== ISY1, Pre-mRNA-splicing factor ISY1 homolog, Homo sapiens (entries 1 to 259 of 519) ==

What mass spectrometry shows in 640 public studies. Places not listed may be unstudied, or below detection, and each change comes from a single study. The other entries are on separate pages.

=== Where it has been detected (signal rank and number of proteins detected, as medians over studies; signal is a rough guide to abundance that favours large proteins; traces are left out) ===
* PEO1 cells  #880 of 6300 (1 study)
* OV231 cells  #1100 of 7200 (1 study)
* OVCAR-3 cells  #1300 of 7300 (3 studies, 1200 to 2500)
* MAST109 cells  #1500 of 8700 (1 study)
* CHME3 cells  #1000 of 3800 (1 study)
* Mast97 cells  #1600 of 8700 (1 study)
* Flp-In T-REx 293 cells  #1600 of 8300 (1 study)
* hESC-derived organoids  #1500 of 7200 (1 study)
* giant cell tumor of bone cells  #1600 of 7000 (1 study)
* TIG-3 cells  #1500 of 6700 (1 study)
* HK-2 cells  #1300 of 4600 (2 studies, 1200 to 1400)
* HaCaT cells (Homo sapiens with Human alphaherpesvirus 1)  #1400 of 5800 (1 study)
* KCNR cells  #1800 of 8700 (1 study)
* OV81.2 cells  #1600 of 7200 (1 study)
* osteosarcoma cells  #1600 of 7100 (1 study)
* HMy2.C1R cells  #1700 of 7700 (1 study)
* Merkel cell carcinoma xenograft tumor (Homo sapiens with Mus musculus)  #2000 of 11000 (1 study)
* SK-N-BE(2) cells  #1600 of 6600 (2 studies, 1000 to 2100)
* OPM-2 cells  #1800 of 8100 (1 study)
* LP-1 cells  #1800 of 8100 (1 study)
* ascending colon  #980 of 2300 (1 study)
* RKO cells  #1700 of 6500 (6 studies, 1500 to 3100)
* TEX cells  #1800 of 6800 (1 study)
* MD55A3 cells  #1900 of 7700 (1 study)
* CD34+ hematopoietic stem/progenitor cells  #1800 of 7000 (1 study)
* neurons  #1700 of 5800 (1 study)
* colon cancer cells  #1700 of 6100 (1 study)
* hematopoietic stem cells  #1300 of 3500 (1 study)
* RCC4 cells  #1800 of 6300 (1 study)
* IGROV1 cells  #1600 of 5200 (1 study)
* KYSE-270 cells  #2100 of 8300 (1 study)
* AMO-1 cells  #1400 of 3900 (2 studies, 1300 to 1600)
* BeWo b30 cells  #1500 of 4000 (1 study)
* RC-K8 cells  #2100 of 7800 (1 study)
* EA.hy926 cells  #2100 of 7900 (2 studies, 1900 to 2300)
* fibroblasts (Homo sapiens with Human betaherpesvirus 5)  #1900 of 6900 (1 study)
* Jurkat cells  #1800 of 6200 (15 studies, middle half 1400 to 2400)
* double-positive cells  #1800 of 5800 (1 study)
* ventricular zone  #1200 of 2600 (1 study)
* T-ALL cells  #1700 of 4800 (2 studies, 1400 to 2000)
* WM239A cells  #2000 of 7200 (1 study)
* T24 cells  #1800 of 5700 (3 studies, 1200 to 3000)
* NIH:OVCAR-3 cells  #1700 of 4900 (1 study)
* telencephalic organoids  #1900 of 5900 (1 study)
* HL-60 cells  #1800 of 5500 (4 studies, 790 to 3400)
* neuroblastoma cells  #1500 of 3800 (1 study)
* iPSC-derived cardiomyocytes  #2000 of 6100 (4 studies, 980 to 3000)
* DAOY cells  #1900 of 5900 (2 studies, 1500 to 2400)
* ES-2 cells  #1800 of 4800 (1 study)
* U1 cells (Homo sapiens with Human immunodeficiency virus 1)  #2000 of 6400 (1 study)
* JJN-3 cells  #2400 of 8400 (1 study)
* proximal tubular epithelial cells  #2100 of 6400 (1 study)
* pancreatic cancer cells  #2000 of 6300 (3 studies, 1600 to 3000)
* cancer cell lines  #2200 of 6900 (2 studies, 2100 to 2200)
* CD4+ T cells  #2300 of 7700 (2 studies, 1200 to 3400)
* PSN1 cells  #2500 of 8900 (1 study)
* bone marrow mesenchymal stem cells  #2200 of 7100 (1 study)
* stem cell-derived islets  #1800 of 4700 (1 study)
* SH-SY5Y cells  #2300 of 7500 (13 studies, middle half 1800 to 3000)
* OVSAHO cells  #1900 of 5000 (1 study)
* N/TERT-1 keratinocytes  #2200 of 6900 (1 study)
* Flp-In 293 cells  #2400 of 7700 (1 study)
* MOLT-4 cells  #2000 of 5600 (2 studies, 1400 to 2700)
* 1BR3-hTERT cells  #2300 of 7400 (1 study)
* SW1463 cells  #2500 of 8600 (1 study)
* 293T cells (Homo sapiens with Severe acute respiratory syndrome coronavirus 2)  #2400 of 7600 (1 study)
* HaCaT cells  #2300 of 7100 (4 studies, 1300 to 3500)
* cortical plate  #1400 of 2600 (1 study)
* neural progenitor cells  #2300 of 7300 (3 studies, 1900 to 3800)
* 293T cells  #2400 of 7600 (1 study)
* imBMEP-A cells  #1600 of 3500 (1 study)
* NB1 cells  #2500 of 8300 (2 studies, 2200 to 2900)
* BT-20 cells  #2500 of 8100 (1 study)
* HCT-15 cells  #2100 of 5900 (2 studies, 790 to 3500)
* HAP1 cells  #2400 of 7100 (10 studies, middle half 2000 to 2900)
* KM12 cells  #2300 of 6700 (1 study)
* SK-N-BE(2)-C cells  #1900 of 4700 (1 study)
* mobilized peripheral blood CD34+ cells  #2600 of 8300 (1 study)
* PC-3 cells  #2500 of 7500 (5 studies, 1700 to 4100)
* testis  #2200 of 5700 (1 study)
* THP-1 cells  #2200 of 5900 (12 studies, middle half 2000 to 2400)
* prostate cancer cells  #2700 of 8400 (2 studies, 2200 to 3100)
* NB4 cells  #2300 of 6000 (1 study)
* intrahepatic cholangiocarcinoma cell lines  #1500 of 2700 (1 study)
* AC16 cells  #2400 of 6500 (2 studies, 2300 to 2500)
* HT-29 cells  #2700 of 8300 (4 studies, 1900 to 3900)
* EBC-1 cells  #2100 of 5000 (2 studies, 1500 to 2600)
* mesenchymal stem cells  #2400 of 6900 (2 studies, 2000 to 2900)
* NLF cells  #1800 of 3600 (1 study)
* SU.86.86 cells  #2600 of 7900 (1 study)
* A431 cells  #2300 of 6200 (2 studies, 1900 to 2700)
* colorectal cancer organoids  #2400 of 6300 (2 studies, 2300 to 2400)
* HT-1080 cells  #2700 of 8200 (3 studies, 1700 to 4300)
* MDA-MB-468 cells  #2800 of 8800 (2 studies, 2000 to 3600)
* OCI-Ly1 cells  #2700 of 7900 (1 study)
* NCI-H1568 cells  #2500 of 7200 (1 study)
* HK-2 cells (Homo sapiens with Severe acute respiratory syndrome coronavirus 2)  #2000 of 4300 (1 study)
* SIG-M5 cells  #2300 of 5800 (1 study)
* U937 cells  #2200 of 5400 (6 studies, 1200 to 2500)
* SK-OV-3 cells  #2100 of 4900 (1 study)
* SK-N-BE(2) cells (Homo sapiens with Human alphaherpesvirus 3)  #2300 of 5600 (1 study)
* MV4-11 cells  #2500 of 6300 (6 studies, 920 to 2700)
* Huh7 cells (Homo sapiens with MERS coronavirus)  #2600 of 6900 (1 study)
* leukemic stem/progenitor cells  #2700 of 7800 (1 study)
* embryonic stem cells  #2800 of 8000 (4 studies, 2100 to 3100)
* HMC3 cells  #2800 of 8100 (2 studies, 2000 to 3600)
* Huh7 cells  #2700 of 7500 (8 studies, middle half 2600 to 3100)
* JeKo-1 cells  #2300 of 5500 (1 study)
* UT-7 cells  #2400 of 5900 (1 study)
* H460 cells  #1700 of 3000 (1 study)
* Calu-3 cells  #2700 of 7400 (2 studies, 1900 to 3500)
* pericytes (Homo sapiens with Severe acute respiratory syndrome coronavirus 2)  #2500 of 6500 (1 study)
* C-28/I2 cells  #1900 of 3800 (1 study)
* AML cells  #2500 of 6300 (2 studies, 2100 to 3000)
* LUHMES cells  #2200 of 4700 (2 studies, 2000 to 2400)
* MM6 cells  #2400 of 5900 (1 study)
* MM.1S cells  #2400 of 5900 (7 studies, 1500 to 3000)
* OVCAR-8 cells  #2500 of 6300 (2 studies, 1800 to 3300)
* ovarian clear cell carcinoma cells  #2500 of 6100 (1 study)
* pericytes (Homo sapiens with Human immunodeficiency virus 1 with Severe acute respiratory syndrome coronavirus 2)  #2600 of 6500 (1 study)
* iPSC-derived microglia  #2600 of 6500 (1 study)
* MEL202 R625G-DEG cells  #2800 of 7900 (1 study)
* HEK293T cells  #2500 of 6200 (29 studies, middle half 2000 to 3100)
* SNU-C5 cells (Homo sapiens with Escherichia coli)  #3100 of 9100 (1 study)
* MIA PaCa-2 cells  #2500 of 6100 (8 studies, middle half 2100 to 3000)
* HUVEC-CS cells  #2500 of 5900 (1 study)
* T-REx-293 cells  #2700 of 7100 (2 studies, 2600 to 2800)
* osteoblasts  #2700 of 7100 (1 study)
* lymphoma cell lines  #3100 of 9100 (1 study)
* SNU-C5 cells  #2900 of 8000 (1 study)
* BT-474 cells  #2900 of 8000 (2 studies, 2000 to 3900)
* ERα-CALUX cells  #2200 of 4700 (1 study)
* cultured cancer cells  #3000 of 8300 (1 study)
* KG-1a cells  #2500 of 6000 (1 study)
* astrocytes (Homo sapiens with Human immunodeficiency virus 1 with Severe acute respiratory syndrome coronavirus 2)  #2500 of 5600 (1 study)
* SW620 cells  #2700 of 6800 (3 studies, 2300 to 4300)
* A2780 cells  #2800 of 7300 (3 studies, 1700 to 3400)
* LS174T cells  #2600 of 6000 (1 study)
* breast cell lines  #1600 of 2300 (1 study)
* Mono-Mac-6 cells  #2600 of 6000 (1 study)
* mesangial cells  #2700 of 6800 (1 study)
* JHOC-5 cells  #2800 of 6900 (2 studies, 2100 to 3400)
* fibroblasts  #2800 of 7200 (2 studies, 2500 to 3100)
* 1321N1 cells  #3500 of 11000 (1 study)
* PLB-985 cells  #2600 of 5900 (1 study)
* glioma stem cells  #3100 of 8500 (2 studies, 1600 to 4600)
* EOL-1 cells  #2600 of 5900 (1 study)
* CaOV3 cells  #2400 of 5000 (1 study)
* peripheral blood mononuclear cells  #2600 of 6100 (4 studies, 2000 to 3500)
* HEK293 Flp-In cells  #3100 of 8400 (1 study)
* SCaBER cells  #2500 of 5400 (1 study)
* SEM cells  #3100 of 8100 (1 study)
* 22Rv1 cells  #2500 of 5600 (6 studies, 1600 to 3500)
* SQ20B cells  #1900 of 3200 (1 study)
* lung adenocarcinoma cells  #2900 of 7100 (2 studies, 1300 to 4400)
* NCI-H23 cells  #2600 of 6100 (2 studies, 2200 to 3100)
* cultured breast cell line  #2800 of 6900 (1 study)
* SUM159PT cells  #2600 of 6000 (4 studies, 1900 to 3800)
* PL-21 cells  #2600 of 5700 (1 study)
* embryoid bodies  #2900 of 7200 (1 study)
* K562 cells  #2800 of 6500 (16 studies, middle half 2000 to 3100)
* SK-MEL-2 cells  #2800 of 6600 (1 study)
* RD cells  #3000 of 7700 (2 studies, 2900 to 3100)
* iPSC-derived neural cells  #3100 of 8300 (1 study)
* Panc 10.05 cells  #2600 of 5500 (1 study)
* Huh7 cells (Homo sapiens with Severe acute respiratory syndrome coronavirus 2)  #2700 of 5900 (2 studies, 2500 to 2800)
* HEL92.1.7 cells  #2600 of 5800 (1 study)
* TT cells  #3100 of 8100 (1 study)
* OCI-AML2 cells  #2300 of 4400 (2 studies, 1800 to 2800)
* OCI-AML3 cells  #2500 of 5200 (2 studies, 2200 to 2800)
* Kasumi-1 cells  #2500 of 5200 (2 studies, 2100 to 2900)
* KBM-7 cells  #3000 of 7500 (1 study)
* tonsil  #2500 of 5000 (1 study)
* iPSC-derived neuronal cells  #3100 of 7600 (1 study)
* tumor  #2800 of 6200 (1 study)
* thymus  #1900 of 3100 (1 study)
* A375 cells  #2700 of 6000 (12 studies, middle half 2300 to 3000)
* stem cell-derived cerebral organoids  #2600 of 5600 (1 study)
* MEG-01 cells  #3000 of 7300 (2 studies, 2700 to 3300)
* SET-2 cells  #2700 of 5900 (1 study)
* BE(2)-C cells  #2600 of 5400 (2 studies, 2300 to 2900)
* HUVEC  #3200 of 8500 (3 studies, 2800 to 4100)
* Hep3B2.1-7 cells  #2900 of 6600 (1 study)
* MOLM-13 cells  #2700 of 5800 (3 studies, 870 to 2800)
* COR-L24 cells  #3300 of 8500 (1 study)
* MCF7 and T47D cells  #3100 of 7400 (1 study)
* bone marrow plasma cells  #2800 of 5900 (1 study)
* Calu-3 cells (Homo sapiens with Severe acute respiratory syndrome coronavirus 2)  #3100 of 7400 (3 studies, 2200 to 3500)
* SKOV3-IP1 cells  #2900 of 6300 (1 study)
* LNCaP AI cells  #3000 of 6700 (1 study)
* JSQ-3 cells  #2100 of 3300 (1 study)
* SKM-1 cells  #2800 of 6000 (1 study)
* NCI-H2030 cells  #2800 of 6200 (1 study)
* MCF-7 cells  #2900 of 6600 (17 studies, middle half 2500 to 3600)
* OCI-AML5 cells  #2800 of 5900 (1 study)
* HFFF-TERT fibroblasts (Homo sapiens with Human betaherpesvirus 5)  #3000 of 7000 (2 studies)
* low-density neutrophils  #2100 of 3200 (1 study)
* neutrophils  #2200 of 3800 (2 studies, 990 to 3500)
* HCT116 cells  #2800 of 6100 (22 studies, middle half 2400 to 3100)
* astrocytes (Homo sapiens with Severe acute respiratory syndrome coronavirus 2)  #2700 of 5600 (1 study)
* A-498 cells  #3100 of 7400 (1 study)
* chronic lymphocytic leukemia cells  #2300 of 4000 (2 studies, 2000 to 2700)
* frontal lobe  #2000 of 3000 (1 study)
* SD-1 cells  #2800 of 5700 (1 study)
* MCF10A cells  #3100 of 7400 (3 studies, 2900 to 4300)
* ME-1 cells  #2800 of 5800 (1 study)
* acute myeloid leukemia cells  #2400 of 4300 (1 study)
* ARPE-19 cells  #3300 of 8300 (1 study)
* dermal fibroblasts  #2800 of 5800 (2 studies, 2600 to 3000)
* luminal progenitor cells  #2800 of 5800 (1 study)
* keratinocytes  #2400 of 4300 (1 study)
* peripheral blood AML blasts  #2700 of 5500 (1 study)
* SK-MEL-28 cells  #3800 of 11000 (1 study)
* HEK293 cells  #3100 of 7100 (32 studies, middle half 2600 to 3500)
* HFFF-TERT fibroblasts (Homo sapiens with human cytomegalovirus)  #2800 of 5800 (1 study)
* HSC-6 cells  #2100 of 3200 (1 study)
* A375R cells  #2800 of 5600 (1 study)
* Panc-1 cells  #3000 of 6600 (5 studies, 2400 to 3700)
* KG-1 cells  #2900 of 6000 (1 study)
* K029A cells  #3000 of 6600 (1 study)
* ML-2 cells  #2800 of 5800 (1 study)
* brain microvascular endothelial cells  #2600 of 4900 (5 studies, 2500 to 3100)
* LX-2 cells  #3200 of 7300 (2 studies, 2600 to 3800)
* induced pluripotent stem cells  #3300 of 7900 (10 studies, middle half 3100 to 3900)
* SW480 cells  #3100 of 6900 (7 studies, 2200 to 4400)
* gastric cancer cell lines  #3300 of 7500 (1 study)
* T cells  #2400 of 4100 (4 studies, 1600 to 3300)
* LS180 cells  #3900 of 11000 (1 study)
* kidney organoids  #2300 of 3800 (2 studies, 2300 to 2400)
* Caco-2 cells  #3100 of 6800 (3 studies, 2000 to 3400)
* A549-ACE2 cells (Homo sapiens with Severe acute respiratory syndrome coronavirus 2)  #2900 of 5700 (3 studies, 2000 to 3200)
* HFFF2 cells (Homo sapiens with Human betaherpesvirus 5)  #3100 of 6800 (1 study)
* HGEK-16 gingival keratinocytes (Homo sapiens with Aggregatibacter aphrophilus with Aggregatibacter actinomycetemcomitans)  #2200 of 3300 (1 study)
* DLD-1 cells  #3100 of 6600 (5 studies, 1500 to 4500)
* HEK293T cells (Homo sapiens with Severe acute respiratory syndrome coronavirus 2)  #2800 of 5200 (1 study)
* fibroblasts (Homo sapiens with human cytomegalovirus)  #3100 of 6600 (1 study)
* SNU-423 cells  #3100 of 6600 (1 study)
* germinal vesicle oocytes  #3000 of 6000 (1 study)
* VL-17A cells  #3000 of 6100 (1 study)
* teratoma  #2200 of 3400 (1 study)
* NCI-H929 cells  #3500 of 8500 (1 study)
* LPS141 cells  #3100 of 6600 (1 study)
* memory T cells  #2900 of 5500 (1 study)
* U2OS cells  #3200 of 6700 (11 studies, middle half 2000 to 3600)
* MDA-MB-231 cells  #2900 of 5700 (19 studies, middle half 2400 to 3200)
* KARPAS-45 cells  #2200 of 3400 (1 study)
* Huh7 cells (Homo sapiens with SARS coronavirus)  #3100 of 6500 (1 study)
* SK-N-SH cells  #2200 of 3300 (1 study)
* Burkitt lymphoma tumor  #2700 of 4900 (1 study)
* AML blasts  #2800 of 5000 (1 study)
* SW480 and SW620 cells  #2400 of 3700 (1 study)
* SK-N-SH cells (Homo sapiens with Severe acute respiratory syndrome coronavirus 2)  #2700 of 4600 (1 study)
* NBL-S cells  #2500 of 3900 (1 study)
* tumor pericytes  #2900 of 5600 (1 study)
* H1299 cells  #3400 of 7300 (3 studies, 1900 to 4800)
* hTERT RPE-1 cells  #3500 of 7800 (2 studies)
* A549 cells  #3300 of 7100 (18 studies, middle half 2900 to 3900)
* foreskin fibroblasts  #3400 of 7200 (1 study)
* peripheral blood leukemia cells  #3000 of 5600 (3 studies, 2800 to 3200)